**Proximity partners of CPEB1(6A)-BirA versus BirA alone in progesterone-treated Xenopus laevis oocytes**

Stage VI oocytes from Xenopus laevis were injected with mRNA encoding either the RNA-binding protein CPEB1 fused to the biotin ligase BirA or BirA alone. They were then incubated with biotin and stimulated with progesterone to trigger meiotic maturation. Biotinylated proteins near the bait were captured on streptavidin under denaturing washes and identified by label-free mass spectrometry. The 6A variant of CPEB1 carries alanine substitutions at several phosphorylation sites, which prevents the protein from being degraded during maturation, while its single Aurora A site stays intact.

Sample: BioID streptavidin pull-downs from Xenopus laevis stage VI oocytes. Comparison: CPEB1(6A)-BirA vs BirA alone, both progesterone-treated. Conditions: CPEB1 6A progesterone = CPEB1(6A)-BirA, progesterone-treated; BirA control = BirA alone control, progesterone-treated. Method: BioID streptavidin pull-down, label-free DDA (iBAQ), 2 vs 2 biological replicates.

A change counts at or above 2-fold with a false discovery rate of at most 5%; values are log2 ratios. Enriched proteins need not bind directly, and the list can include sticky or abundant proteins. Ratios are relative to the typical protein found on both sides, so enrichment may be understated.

Of 495 proteins compared, 6 were enriched.

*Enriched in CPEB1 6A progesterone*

| gene | protein name | log2 ratio | consistent replicates |
| --- | --- | --- | --- |
| eif4enif1 | Eukaryotic Translation initiation factor 4E Nuclear import factor 1 S homeolog isoform X3 | +4.3 | 2/2 |
| tpr | Nucleoprotein TPR | +4.3 | 2/2 |
| XELAEV_18021360mg | Eukaryotic translation initiation factor 4E | +3.0 | 2/2 |
| ddx6 | ATP-dependent RNA helicase ddx6 | +3.0 | 2/2 |
| wdr77 | Methylosome protein WDR77 | +2.8 | 2/2 |
| cirbp-a | Cold-inducible RNA-binding protein A | +2.5 | 2/2 |

Most of the enriched proteins belong to the CPEB1 translational repressor complex: the eIF4E-binding protein 4E-T (eif4enif1), an eIF4E, the helicase DDX6 and the RNA-binding protein CIRBP. These are the components expected to hold CPE-containing mRNAs silent. The methylosome protein WDR77 is also enriched. The nucleoporin TPR is also enriched near the CPEB4 fusion, so it may reflect a shared feature of the BirA fusions rather than a CPEB1-specific contact.